## At2g16760, Calcium-dependent phosphotriesterase superfamily protein in Arabidopsis thaliana

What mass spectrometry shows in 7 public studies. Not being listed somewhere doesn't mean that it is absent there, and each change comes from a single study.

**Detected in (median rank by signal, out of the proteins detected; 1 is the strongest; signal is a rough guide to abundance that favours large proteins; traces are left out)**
* root [no. 2500 of 7100 (4 studies, 2500 to 3400)]
* mature pollen [no. 2400 of 3700 (1 study)]

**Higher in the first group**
* nitrogen starvation vs control with nitrogen, in atg5 knockout, in Arabidopsis thaliana plants: 1.6× (n=4)

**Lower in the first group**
* 10 mM KNO3 vs 1 mM KNO3, in Col-0 wild type, in roots of 11-day-old Arabidopsis thaliana seedlings: 1.7× (n=4)
* snap33-1 mutant vs wild type, in 12-day-old Arabidopsis thaliana seedlings: 1.8× (n=3)